Title: Mus musculus Kallikrein-1 (Klk1)

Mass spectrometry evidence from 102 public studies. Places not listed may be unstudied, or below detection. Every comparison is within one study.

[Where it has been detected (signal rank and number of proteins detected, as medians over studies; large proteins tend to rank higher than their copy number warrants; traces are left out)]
- saliva: #2 of 2700 (1 study)
- submandibular gland: #3 of 3900 (1 study)
- cecal contents (microbial community with Mus musculus): #16 of 1800 (1 study)
- urine: #9 of 500 (8 studies, middle half 8 to 10)
- feces: #35 of 560 (2 studies, 29 to 41)
- oral lavage: #26 of 200 (1 study)
- pancreas: #150 of 2700 (5 studies, 87 to 840)
- feces (microbial community with Mus musculus): #88 of 500 (4 studies, 19 to 320)
- colonic mucus: #180 of 1500 (1 study)
- feces (Mus musculus with microbial community): #76 of 170 (1 study)
- intestinal epithelial cells: #610 of 7300 (1 study)
- intestinal crypts: #540 of 4100 (1 study)
- cecum: #550 of 4200 (1 study)
- distal colon: #700 of 6000 (1 study)
- large intestine: #810 of 7300 (1 study)
- kidney cortex: #460 of 1800 (1 study)
- colon: #650 of 3400 (11 studies, middle half 440 to 920)
- bronchoalveolar lavage fluid: #500 of 1900 (2 studies, 480 to 520)
- Paneth cells: #860 of 4600 (1 study)
- intestine: #1100 of 6000 (4 studies, 330 to 1700)
- colon epithelial cells: #1100 of 5800 (4 studies, 280 to 4000)
- proximal colon: #1100 of 5900 (1 study)
- ascites: #550 of 1500 (2 studies, 530 to 580)
- Paneth cells (Mus musculus with Salmonella enterica): #990 of 4600 (1 study)
- jejunum: #1400 of 7600 (2 studies, 490 to 2300)
- tear fluid: #590 of 1300 (2 studies, 160 to 1000)
- colon secretory progenitor cells: #600 of 1100 (1 study)
- kidney tubules: #1400 of 6100 (2 studies, 1200 to 1600)
- pancreatic islets: #1400 of 5500 (5 studies, 1100 to 5200)
- kidney: #1400 of 5100 (22 studies, middle half 1100 to 1900)
- blood serum: #590 of 950 (2 studies, 540 to 650)
- blood plasma: #630 of 1100 (3 studies, 570 to 740)
- colon (Mus musculus with Citrobacter rodentium): #1400 of 4700 (1 study)
- colon absorptive progenitor cells: #810 of 1600 (1 study)
- colon epithelium (Mus musculus with Citrobacter rodentium): #1700 of 6300 (1 study)
- glomerulus: #1300 of 4100 (2 studies, 1300 to 1400)
- abscess interface (Mus musculus with Staphylococcus aureus): #1100 of 2200 (1 study)
- colon enterocytes: #880 of 1500 (1 study)
- intestinal organoids: #1800 of 4600 (3 studies, 1500 to 3100)
- ileum: #1700 of 3800 (2 studies, 660 to 2700)
- stomach: #2500 of 8000 (2 studies, 2400 to 2500)
- cerebrospinal fluid: #1200 of 1900 (1 study)
- small intestine: #2600 of 6000 (2 studies, 1900 to 3300)
- small intestine epithelium: #2900 of 4200 (2 studies, 2500 to 3300)
- skeletal muscle: #3000 of 4600 (1 study)
- liver: #4700 of 11000 (1 study)
- spleen: #4200 of 8200 (2 studies, 2900 to 5500)
- brain: #6000 of 11000 (1 study)

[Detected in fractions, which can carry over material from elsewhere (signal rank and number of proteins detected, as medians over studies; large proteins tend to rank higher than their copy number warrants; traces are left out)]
- feces, extracellular proteins (Mus musculus with microbial community): #29 of 370 (1 study)
- pancreas, peptide fraction (molecular weight cut-off filtrate): #57 of 510 (1 study)
- pancreas, soluble fraction: #270 of 4000 (1 study)

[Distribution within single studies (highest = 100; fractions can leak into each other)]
- kidney 100, liver 64, brain 39
- large intestine 100, kidney 27, small intestine 14, stomach 7

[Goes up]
- C. rodentium-attached vs non-attached cells, CRM12 infection at 6 dpi, in EpCAM+ colonic epithelial cells sorted from distal colon of C57BL/6 mice: 1.4x (n=3)
- high-fat diet vs control diet, in faeces of mice: 4.1x (n=9)
- differentiated enterocyte-like state (Wnt inhibition with IWP-2) vs crypt-like state (Wnt stimulation with CHIR99021), in mini-gut organoids grown from mouse Lgr5+ intestinal stem cells in Matrigel: 9.7x (n=3)
- differentiated (Wnt inhibition, IWP-2) vs crypt-like (Wnt stimulation, CHIR99021), in mini-gut organoids grown in Matrigel from mouse Lgr5+ intestinal stem cells: 9.6x (n=3)
- 4 weeks vs 1 week of age, in kidney of C57BL/6J mice: 5x (n=10)
- ischemia-reperfusion injury vs sham, both on control diet, in kidney of male mice: 2.8x (n=3)
- cerulein-induced acute pancreatitis vs sham, in pancreas of mice: 1.5x (n=6)

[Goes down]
- DSS-induced colitis vs healthy control, in colon of adult C57BL/6 mice: 1.9x (n=2)
- DSS colitis day 10 vs healthy, in decellularized extracellular matrix of colon from mice: 7.5x (n=5)
- epithelial Dhps deletion vs floxed control, both infected with Citrobacter rodentium, in isolated colonic epithelial cells of mice: 4.5x (n=3)
- wild-type C. rodentium-attached cells (6 dpi) vs uninfected, in EpCAM+ colonic epithelial cells sorted from distal colon of C57BL/6 mice: 1.7x (n=3)
- CRM12 C. rodentium-attached cells (6 dpi) vs uninfected, in EpCAM+ colonic epithelial cells sorted from distal colon of C57BL/6 mice: 1.5x (n=3)
- treated vs untreated, in distal colon of mice: 1.6x (n=8)
- wild-type Citrobacter rodentium infection vs uninfected, in intestinal epithelial cells isolated from the colon of mice: 2.4x (n=2)
- methionine-deprived diet vs control diet, both after ischemia-reperfusion injury, in kidney of male mice: 2.1x (n=3)
- proximal tubule megalin deletion vs Cre-negative control, before cardiac arrest and CPR, in 24 h urine collections from adult LRP2(fl/fl);apoE-Cre mice: 4.8x (n=2)
- 2 weeks of hormone pellet vs before treatment, in urine of mice: 2.7x (n=8)
- 4 weeks of hormone pellet vs before treatment, in urine of mice: 2.3x (n=8)

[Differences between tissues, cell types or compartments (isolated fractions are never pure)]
- distal vs proximal colon epithelium, in Mus musculus: 1.5x higher (n=4)
- kidney vs brain, in Mus musculus: 2.5x higher (n=2)
- abscess vs cortex, 10 days post infection, in Mus musculus: quantified only in Cortex 10 dpi (n=2)
- liver vs brain, in Mus musculus: 1.7x higher (n=2)
- lung vs kidney, in Mus musculus: quantified only in kidney (n=3)